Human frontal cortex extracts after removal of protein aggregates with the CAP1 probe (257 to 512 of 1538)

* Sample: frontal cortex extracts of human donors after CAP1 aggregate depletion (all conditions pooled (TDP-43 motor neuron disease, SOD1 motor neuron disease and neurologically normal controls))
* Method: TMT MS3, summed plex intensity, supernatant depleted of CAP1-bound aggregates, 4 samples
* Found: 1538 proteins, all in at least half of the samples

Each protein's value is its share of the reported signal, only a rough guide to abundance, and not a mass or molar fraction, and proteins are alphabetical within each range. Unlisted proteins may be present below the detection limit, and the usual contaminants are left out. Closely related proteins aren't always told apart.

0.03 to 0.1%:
* ACOT7
* ADD1
* AHCYL1
* AKR1B1
* ALDH4A1
* APOA1
* CADM2
* CISD1
* CLTB
* CNRIP1
* COX4I1
* CYCS
* CYRIB
* DCTN2
* DECR1
* DLST
* DYNC1H1
* DYNLL2
* EEF1B2
* EPB41L3
* ETFA
* FABP3
* FGG
* FLNA
* GDI2
* HMGB1/HMGB1P1
* IDH3A
* IGHA1/IGHA2
* LAP3
* MAP1LC3B/MAP1LC3B2
* NAPG
* NCAN
* NEGR1
* NHERF1
* NPM1
* NPTN
* NSF
* ORM1
* OXR1
* PDHA1
* PDHB
* PFN2
* PPP2R1A
* RAN
* RTN1
* S100A9
* SELENBP1
* SH3BGRL3
* SIRT2
* SLC1A3
* SLC25A4
* TAGLN
* TPT1
* TUBA1B
* TUBB
* TUBB3
* YWHAB
* YWHAQ

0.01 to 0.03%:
* A2M
* ACOT13
* ACTR1A
* ACTR3
* ACYP2
* AHCY
* AKAP12
* AKR1A1
* AKR7A2
* ALDH1A1
* ALDH1L1
* ALDH9A1
* ANXA2/ANXA2P2
* AP2A2
* AP2M1
* ARF3/ARF1/ARF4
* ARHGDIA
* ARPC2
* ASAH1
* ASRGL1
* ATP1B2
* ATP2B4
* ATP6V0A1
* ATP6V0D1
* ATP6V1F
* BCAS1
* C3
* CAB39
* CACYBP
* CAMK2A
* CAND1
* CANX
* CAP1
* CAPZA1
* CAPZA2
* CAPZB
* CAT
* CCT4
* CCT6A
* CCT8
* CD47
* CD59
* CD9
* CFL2
* CLDN11
* CLIC4
* CORO1A
* COTL1
* CPLX2
* CRAT
* CRIP2
* CRYZ
* CYFIP2
* DBN1
* DDT/DDTL
* DLAT
* DLG4
* DNAJC5
* DNAJC6
* DNM1L
* DSTN
* EEA1
* EEF1A1P5/EEF1A1
* EEF1G
* EEF2
* EFHD2
* EIF5A/EIF5AL1
* ENPP6
* ERMN
* FABP5
* FABP7
* GABARAPL2
* GANAB
* GATD3
* GLOD4
* GMFB
* GNAI2
* GPM6B
* GPX4
* GRB2
* GRHPR
* GSR
* GSS
* GSTM3
* GSTM5
* H3-3A/H3C15/H3-4/…
* HADH
* HADHA
* HAPLN1
* HDHD2
* HMGN3
* HNRNPA2B1
* HNRNPC/HNRNPCL4/HNRNPCL1/…
* HNRNPD
* HNRNPK
* HNRNPL
* HSPA4L
* IGKC
* IGLC3/IGLC2/IGLC6
* IMPA1
* INA
* KRAS
* L1CAM
* LANCL1
* LASP1
* LGALS3
* LGALSL
* LTA4H
* MAP2K1
* MAP4
* MAPRE2
* ME3
* MOG
* MPI
* MSN
* MTPN
* MYH9
* MYL6
* NAXE
* NCALD
* NCDN
* NCKAP1
* NDUFA4
* NDUFAB1
* NEFH
* NIPSNAP2
* NRGN
* NTM
* NUTF2
* OLA1
* OTUB1
* PABPC1/PABPC3
* PADI2
* PCBP1
* PDCD6IP
* PGRMC1
* PHGDH
* PHPT1
* PITPNA
* PLCB1
* PLS3
* PPIB
* PPP1R7
* PPP2CA
* PPP5C
* PPT1
* PREP
* PRKAR2B
* PRKCSH
* PRRT2
* PSIP1
* PSMA1
* PSMA5
* PSMA7/PSMA8
* PTPA
* PURA
* RAB11B/RAB11A
* RAB14
* RAB3A
* RAC1
* RALA
* RAP1GDS1
* RPH3A
* RPL10A
* RPL5
* RPLP0/RPLP0P6
* RPLP2
* RRBP1
* RTN3
* RTN4
* S100A13
* S100A8
* SDHA
* SEPTIN6
* SEPTIN8
* SEPTIN9
* SH3BGRL
* SLC25A6
* SLC3A2
* SUCLG1
* SV2A
* SYNJ1
* TCP1
* TPD52
* TRIM2
* UBE2L3/UBE2L5
* UBE2V2/UBE2V1
* UGP2
* UQCRC1
* UQCRC2
* VAMP2/VAMP3
* VAPA
* VAPB
* VDAC1
* VDAC2
* WARS1
* WDR1
* YWHAH